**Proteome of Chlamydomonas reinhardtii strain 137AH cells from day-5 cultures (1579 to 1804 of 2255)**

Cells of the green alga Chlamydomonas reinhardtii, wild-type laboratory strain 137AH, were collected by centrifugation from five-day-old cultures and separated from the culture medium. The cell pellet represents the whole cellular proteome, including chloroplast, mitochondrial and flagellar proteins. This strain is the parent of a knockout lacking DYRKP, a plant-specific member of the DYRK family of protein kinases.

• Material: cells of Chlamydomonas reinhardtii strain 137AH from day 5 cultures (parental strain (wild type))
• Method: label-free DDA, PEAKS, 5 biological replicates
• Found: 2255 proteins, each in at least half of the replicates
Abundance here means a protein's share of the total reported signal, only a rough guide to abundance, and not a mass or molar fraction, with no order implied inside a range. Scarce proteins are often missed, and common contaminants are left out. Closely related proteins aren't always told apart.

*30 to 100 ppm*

| Symbol | Protein name |
| --- | --- |
| CHLRE_01g007950v5 | Cytochrome P450 |
| CHLRE_01g033400v5 | Mitochondrial import inner membrane translocase subunit |
| CHLRE_02g079400v5 | Uncharacterized protein |
| CHLRE_02g081550v5 | Adenylate kinase isoenzyme 6 homolog |
| CHLRE_02g092350v5 | Uncharacterized protein |
| CHLRE_02g097650v5 | Uncharacterized protein |
| CHLRE_02g109550v5 | Homoserine dehydrogenase |
| CHLRE_03g155001v5 | isoamylase |
| CHLRE_03g199150v5 | NAD-dependent epimerase/dehydratase domain-containing protein |
| CHLRE_03g200655v5 | Fibronectin type III-like domain-containing protein |
| CHLRE_04g219250v5 | Osm-6-like protein |
| CHLRE_05g243150v5 | Translocation and assembly module TamB C-terminal domain-containing protein |
| CHLRE_05g244800v5 | NADH:ubiquinone oxidoreductase intermediate-associated protein 30 domain-containing protein |
| CHLRE_06g275650v5 | Uncharacterized protein |
| CHLRE_06g279500v5 | Uncharacterized protein |
| CHLRE_09g393650v5 | Protein kinase domain-containing protein |
| CHLRE_10g459500v5 | Nucleolar GTP-binding protein 1 |
| CHLRE_11g467755v5 | NAD(P)-binding domain-containing protein |
| CHLRE_11g479750v5 | signal-recognition-particle GTPase |
| CHLRE_12g487100v5 | methionine--tRNA ligase |
| CHLRE_12g510000v5 | Uncharacterized protein |
| CHLRE_12g546650v5 | E2 ubiquitin-conjugating enzyme |
| CHLRE_16g664850v5 | Protein kinase domain-containing protein |
| CHLRE_16g677950v5 | Enoyl reductase (ER) domain-containing protein |
| CHLRE_16g689087v5 | Reticulon-like protein |
| CHLRE_17g702850v5 | Ion transport domain-containing protein |
| CHLRE_17g737050v5 | Rab-GAP TBC domain-containing protein |
| CHLRE_17g745697v5 | Protein ENHANCED DISEASE RESISTANCE 2 C-terminal domain-containing protein |
| Cre02.g080650.t1.2 |  |
| Cre03.g156600.t1.2 |  |
| Cre06.g296700.t1.2 |  |
| IFT172 | Intraflagellar transport protein 172 |

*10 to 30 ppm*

| Gene | Description |
| --- | --- |
| CHLREDRAFT_190403 | Mitochondrial cardiolipin hydrolase |
| CHLREDRAFT_24358 | Tektin |
| CHLRE_01g000850v5 | Uncharacterized protein |
| CHLRE_01g004900v5 | DJ-1/PfpI domain-containing protein |
| CHLRE_01g011300v5 | Carboxypeptidase |
| CHLRE_01g011500v5 | MPN domain-containing protein |
| CHLRE_01g012300v5 | Nudix hydrolase domain-containing protein |
| CHLRE_01g013350v5 | Uncharacterized protein |
| CHLRE_01g015950v5 | Threonylcarbamoyl-AMP synthase |
| CHLRE_01g022500v5 | Uncharacterized protein |
| CHLRE_01g034451v5 | UBX domain-containing protein |
| CHLRE_01g035850v5 | COP-II coat subunit |
| CHLRE_01g036400v5 | Uncharacterized protein |
| CHLRE_01g045200v5 | Allene oxide cyclase barrel-like domain-containing protein |
| CHLRE_01g045700v5 | Plant heme peroxidase family profile domain-containing protein |
| CHLRE_01g049050v5 | Uncharacterized protein |
| CHLRE_01g049900v5 | Uncharacterized protein |
| CHLRE_01g050150v5 | NADH:flavin oxidoreductase/NADH oxidase N-terminal domain-containing protein |
| CHLRE_02g074650v5 | ACB domain-containing protein |
| CHLRE_02g084750v5 | RRM domain-containing protein |
| CHLRE_02g091550v5 | Uncharacterized protein |
| CHLRE_02g095110v5 | Flagellar-associated protein |
| CHLRE_02g095400v5 | Brix domain-containing protein |
| CHLRE_02g098850v5 | FAD/NAD(P)-binding domain-containing protein |
| CHLRE_02g104350v5 | Thioredoxin domain-containing protein |
| CHLRE_02g104850v5 | Uncharacterized protein |
| CHLRE_02g109600v5 | Inositol-1-monophosphatase |
| CHLRE_02g113700v5 | UVR domain-containing protein |
| CHLRE_02g119900v5 | Peptidase C1A papain C-terminal domain-containing protein |
| CHLRE_02g142351v5 | Thioredoxin domain-containing protein |
| CHLRE_02g144700v5 | Phosphate transporter |
| CHLRE_03g145247v5 | Uncharacterized protein |
| CHLRE_03g149250v5 | Isocitrate lyase |
| CHLRE_03g150700v5 | MYND-type domain-containing protein |
| CHLRE_03g156400v5 | Methyltransferase type 11 domain-containing protein |
| CHLRE_03g162550v5 | Nucleoside phosphorylase domain-containing protein |
| CHLRE_03g165000v5 | Translation factor GUF1 homolog, chloroplastic |
| CHLRE_03g169250v5 | Fe2OG dioxygenase domain-containing protein |
| CHLRE_03g171050v5 | Glycoside hydrolase |
| CHLRE_03g175750v5 | JmjC domain-containing protein |
| CHLRE_03g178350v5 | EF-hand domain-containing protein |
| CHLRE_03g180250v5 | inositol-3-phosphate synthase |
| CHLRE_03g183100v5 | Uncharacterized protein |
| CHLRE_03g184250v5 | EF-hand domain-containing protein |
| CHLRE_03g192350v5 | Kelch repeat protein |
| CHLRE_03g192850v5 | RNA cytidine acetyltransferase |
| CHLRE_03g194250v5 | Ubiquitin carboxyl-terminal hydrolase |
| CHLRE_03g195200v5 | Uncharacterized protein |
| CHLRE_03g195850v5 | Peptide-methionine (R)-S-oxide reductase |
| CHLRE_03g211745v5 | Uncharacterized protein |
| CHLRE_03g213313v5 | Uncharacterized protein |
| CHLRE_04g213985v5 | J domain-containing protein |
| CHLRE_04g216100v5 | Lactoylglutathione lyase |
| CHLRE_05g230600v5 | UV-B photoreceptor |
| CHLRE_05g230850v5 | Uncharacterized protein |
| CHLRE_05g232002v5 | Acyl-coenzyme A oxidase |
| CHLRE_05g233300v5 | diphthine methyl ester synthase |
| CHLRE_05g241650v5 | acylaminoacyl-peptidase |
| CHLRE_05g246900v5 | Sulfocyanin-like C-terminal domain-containing protein |
| CHLRE_05g247851v5 | Granulins domain-containing protein |
| CHLRE_06g258850v5 | Stage V sporulation protein S |
| CHLRE_06g260350v5 | J domain-containing protein |
| CHLRE_06g261750v5 | Uncharacterized protein |
| CHLRE_06g270100v5 | 1,4-alpha-glucan branching enzyme |
| CHLRE_06g273050v5 | Uncharacterized protein |
| CHLRE_06g273750v5 | ABC transporter domain-containing protein |
| CHLRE_06g278097v5 | Uncharacterized protein |
| CHLRE_06g278168v5 | Fe/B12 periplasmic-binding domain-containing protein |
| CHLRE_06g278211v5 | Uncharacterized protein |
| CHLRE_06g282900v5 | Uncharacterized protein |
| CHLRE_06g290350v5 | Uncharacterized protein |
| CHLRE_06g292700v5 | Uncharacterized protein |
| CHLRE_06g304800v5 | Epidermal growth factor receptor substrate 15 |
| CHLRE_06g309050v5 | NOT2/NOT3/NOT5 C-terminal domain-containing protein |
| CHLRE_07g314600v5 | ribose-5-phosphate isomerase |
| CHLRE_07g335750v5 | Uncharacterized protein |
| CHLRE_07g342920v5 | Xaa-Pro dipeptidase |
| CHLRE_07g344600v5 | D-3-phosphoglycerate dehydrogenase |
| CHLRE_07g350400v5 | Peptidyl-prolyl cis-trans isomerase |
| CHLRE_07g354200v5 | glyceraldehyde-3-phosphate dehydrogenase (NADP(+)) (phosphorylating) |
| CHLRE_08g368500v5 | Uncharacterized protein |
| CHLRE_08g372000v5 | Uncharacterized protein |
| CHLRE_08g374800v5 | tRNA (guanine-N(7)-)-methyltransferase non-catalytic subunit |
| CHLRE_08g375550v5 | Methyltransferase type 11 domain-containing protein |
| CHLRE_08g378150v5 | Glucose-6-phosphate 1-dehydrogenase |
| CHLRE_08g378750v5 | Uncharacterized protein |
| CHLRE_08g380300v5 | peptide-methionine (S)-S-oxide reductase |
| CHLRE_09g386700v5 | Kinesin-like protein |
| CHLRE_09g394350v5 | Uncharacterized protein |
| CHLRE_09g395800v5 | Uncharacterized protein |
| CHLRE_09g413750v5 | 4-aminobutyrate aminotransferase |
| CHLRE_09g414200v5 | Uncharacterized protein |
| CHLRE_10g419550v5 | Cyclic phosphodiesterase |
| CHLRE_10g421850v5 | AD domain-containing protein |
| CHLRE_10g424400v5 | Proteasome subunit beta |
| CHLRE_10g427250v5 | Profilin |
| CHLRE_10g430350v5 | Uncharacterized protein |
| CHLRE_10g442000v5 | Uncharacterized protein |
| CHLRE_10g442700v5 | RuvB-like helicase |
| CHLRE_10g453450v5 | Small nuclear ribonucleoprotein Sm D2 |
| CHLRE_10g456100v5 | NAD(P)H dehydrogenase (quinone) |
| CHLRE_10g466450v5 | RRM domain-containing protein |
| CHLRE_10g466850v5 | peptidylprolyl isomerase |
| CHLRE_11g467644v5 | Uncharacterized protein |
| CHLRE_11g468359v5 | Pherophorin domain-containing protein |
| CHLRE_11g477625v5 | magnesium chelatase |
| CHLRE_11g478100v5 | SnoaL-like domain-containing protein |
| CHLRE_11g482600v5 | Uncharacterized protein |
| CHLRE_12g493150v5 | Vitamin K epoxide reductase domain-containing protein |
| CHLRE_12g499400v5 | Peptidyl-prolyl cis-trans isomerase |
| CHLRE_12g503450v5 | Uncharacterized protein |
| CHLRE_12g506000v5 | Uncharacterized protein |
| CHLRE_12g507150v5 | Uncharacterized protein |
| CHLRE_12g508050v5 | ARID domain-containing protein |
| CHLRE_12g508250v5 | USP domain-containing protein |
| CHLRE_12g521450v5 | ATP-dependent Clp protease proteolytic subunit |
| CHLRE_12g523150v5 | Prefoldin subunit 5 |
| CHLRE_12g524300v5 | Uncharacterized protein |
| CHLRE_12g529000v5 | Uncharacterized protein |
| CHLRE_12g531100v5 | proteasome endopeptidase complex |
| CHLRE_12g532300v5 | Uncharacterized protein |
| CHLRE_12g533800v5 | Peptidyl-prolyl cis-trans isomerase |
| CHLRE_12g534900v5 | Protein kinase domain-containing protein |
| CHLRE_12g538500v5 | Small-subunit processome Utp12 domain-containing protein |
| CHLRE_12g542300v5 | Uncharacterized protein |
| CHLRE_12g555951v5 | CMP/dCMP-type deaminase domain-containing protein |
| CHLRE_12g557250v5 | Dynamin N-terminal domain-containing protein |
| CHLRE_12g559450v5 | C2 domain-containing protein |
| CHLRE_12g560550v5 | Methionyl-tRNA formyltransferase, mitochondrial |
| CHLRE_12g561000v5 | PPIase cyclophilin-type domain-containing protein |
| CHLRE_13g562550v5 | NADPH:adrenodoxin oxidoreductase, mitochondrial |
| CHLRE_13g578100v5 | Uncharacterized protein |
| CHLRE_13g581450v5 | 26S proteasome regulatory subunit RPN7 |
| CHLRE_13g582800v5 | ATP-grasp domain-containing protein |
| CHLRE_13g584850v5 | Uncharacterized protein |
| CHLRE_13g591400v5 | pantothenate kinase |
| CHLRE_13g602850v5 | RRM domain-containing protein |
| CHLRE_13g603000v5 | PDEase domain-containing protein |
| CHLRE_13g608000v5 | NAD(P)-binding domain-containing protein |
| CHLRE_14g608700v5 | Aminotransferase class I/classII large domain-containing protein |
| CHLRE_14g609030v5 | CN hydrolase domain-containing protein |
| CHLRE_14g609400v5 | Peptide-methionine (S)-S-oxide reductase |
| CHLRE_14g610950v5 | Proteasome subunit beta |
| CHLRE_14g611150v5 | Sm protein B |
| CHLRE_14g611517v5 | GST C-terminal domain-containing protein |
| CHLRE_14g614100v5 | Dolichyl-diphosphooligosaccharide--protein glycosyltransferase 48 kDa subunit |
| CHLRE_14g623800v5 | N-acetyltransferase domain-containing protein |
| CHLRE_14g625500v5 | Uncharacterized protein |
| CHLRE_14g629550v5 | THUMP domain-containing protein |
| CHLRE_14g632950v5 | CCR4-NOT transcription complex subunit 1 |
| CHLRE_15g639750v5 | RAP domain-containing protein |
| CHLRE_16g656300v5 | Dihydrodipicolinate reductase N-terminal domain-containing protein |
| CHLRE_16g657250v5 | Glyoxal or galactose oxidase |
| CHLRE_16g658075v5 | Nudix hydrolase domain-containing protein |
| CHLRE_16g660800v5 | Tim44-like domain-containing protein |
| CHLRE_16g665200v5 | Uncharacterized protein |
| CHLRE_16g671000v5 | FAD/NAD(P)-binding domain-containing protein |
| CHLRE_16g671750v5 | Prefoldin subunit 4 |
| CHLRE_16g671950v5 | GIY-YIG domain-containing protein |
| CHLRE_16g673281v5 | Phytanoyl-CoA dioxygenase |
| CHLRE_16g675602v5 | OST3/OST6 family protein |
| CHLRE_16g677205v5 | Alpha-2-macroglobulin domain-containing protein |
| CHLRE_16g677765v5 | Alpha-2-macroglobulin domain-containing protein |
| CHLRE_16g679150v5 | Amidohydrolase-related domain-containing protein |
| CHLRE_16g679669v5 | 2-C-methyl-D-erythritol 4-phosphate cytidylyltransferase, chloroplastic |
| CHLRE_16g684750v5 | NADP-dependent oxidoreductase domain-containing protein |
| CHLRE_16g685500v5 | Galactose oxidase |
| CHLRE_16g685901v5 | Importin N-terminal domain-containing protein |
| CHLRE_17g700100v5 | L-dopachrome isomerase |
| CHLRE_17g704850v5 | adenine phosphoribosyltransferase |
| CHLRE_17g708100v5 | Hypoxanthine phosphoribosyltransferase |
| CHLRE_17g710800v5 | NIF system FeS cluster assembly NifU C-terminal domain-containing protein |
| CHLRE_17g711650v5 | CS domain-containing protein |
| CHLRE_17g715900v5 | Bifunctional dihydrofolate reductase-thymidylate synthase |
| CHLRE_17g722800v5 | Uncharacterized protein |
| CHLRE_17g727700v5 | RNA helicase |
| CHLRE_17g730250v5 | Uncharacterized protein |
| CHLRE_17g734516v5 | Uncharacterized protein |
| CHLRE_17g735350v5 | Uncharacterized protein |
| CHLRE_17g737100v5 | Meiosis-specific nuclear structural protein 1 |
| CHLRE_17g737250v5 | Elongation factor Tu, chloroplastic |
| CHLRE_18g748297v5 | Uncharacterized protein |
| CHLRE_19g751197v5 | Uncharacterized protein |
| Cre06.g251300.t1.2 |  |
| Cre07.g342150.t1.2 |  |
| Cre09.g392467.t1.1 |  |
| Cre10.g465250.t1.2 |  |
| Cre12.g539000.t1.2 |  |
| Cre14.g615100.t1.2 |  |
| D1BLIC | Cytoplasmic dynein 2 light intermediate chain 1 |
| FAP9 | Intraflagellar transport protein 22 |
| IFT46 | Intraflagellar transport protein 46 |
| LC1 | Dynein axonemal light chain 1 |
| P04352 | Calmodulin |